Title: Cholestanol

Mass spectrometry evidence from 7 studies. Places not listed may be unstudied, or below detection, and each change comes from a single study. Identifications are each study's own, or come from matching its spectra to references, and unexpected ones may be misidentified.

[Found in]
kidney (Mus musculus) — 2 studies
liver (Homo sapiens) — 1 study
blood plasma (Homo sapiens) — 1 study
red blood cells (Homo sapiens) — 1 study
blood plasma (Mirounga angustirostris) — 1 study
liver (Mus musculus) — 1 study
lung (Mus musculus) — 1 study
blood serum (Mus musculus) — 1 study
duodenum (Rattus norvegicus) — 1 study
ileum (Rattus norvegicus) — 1 study

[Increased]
liver biopsies from human patients | cirrhosis vs normal liver | 1.9-fold (n=20)